## Plasmodium falciparum PF3D7_1143000, Alpha/beta hydrolase, putative

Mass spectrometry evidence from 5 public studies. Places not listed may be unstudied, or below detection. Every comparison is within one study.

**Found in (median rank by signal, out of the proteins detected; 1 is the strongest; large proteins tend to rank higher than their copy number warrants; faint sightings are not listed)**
stage V gametocytes — rank 300 of 2300 (1 study)
cultured cells — rank 1200 of 3800 (2 studies, 600 to 1800)
gametocytes — rank 1400 of 4300 (1 study)
asexual blood stage (Plasmodium falciparum with Homo sapiens) — rank 2400 of 5900 (1 study)

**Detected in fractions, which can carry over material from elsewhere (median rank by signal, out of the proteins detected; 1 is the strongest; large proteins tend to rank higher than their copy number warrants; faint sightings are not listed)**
gametocytes, 25-35% sucrose fraction — rank 430 of 1600 (1 study)
gametocytes, 35-45% sucrose fraction — rank 490 of 1700 (1 study)